2-Keto-3-deoxygluconic acid

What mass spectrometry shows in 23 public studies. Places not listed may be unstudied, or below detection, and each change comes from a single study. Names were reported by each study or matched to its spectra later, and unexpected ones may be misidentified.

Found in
- blood plasma (Homo sapiens)	7 studies
- feces (Homo sapiens)	2 studies
- urine (Homo sapiens)	2 studies
- cecal contents (Mus musculus)	2 studies
- cultured cells (Escherichia coli)	1 study
- infant stool (Homo sapiens)	1 study
- blood serum (Homo sapiens)	1 study
- blood serum (Homo sapiens with Plasmodium falciparum)	1 study
- cerebrospinal fluid (Homo sapiens)	1 study
- cecal contents (Mus musculus with Clostridioides difficile)	1 study
- blood plasma (Mus musculus)	1 study
- feces (Mus musculus)	1 study
- cecum (Mus musculus with Escherichia coli)	1 study
- cecum (Mus musculus)	1 study
- blood serum (Mus musculus)	1 study
- lung tumor-derived cell lines (Mus musculus)	1 study
- rumen fluid (Ovis aries)	1 study
- blood plasma (Rattus norvegicus)	1 study
- cultured cells (Vibrio cholerae)	1 study
- feces (microbial community with Homo sapiens)	1 study

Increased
- luminal contents of the colon of C57BL/6 mice | amoxicillin vs vehicle | 5.7-fold (n=5)

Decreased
- cecal content of cefoperazone-treated adult C57BL/6 mice | 30 h after C. difficile challenge vs before challenge | 2.4-fold (n=7)
- stool of people with primary Clostridioides difficile infection | week 4 vs week 1 after diagnosis | 1.8-fold (n=36)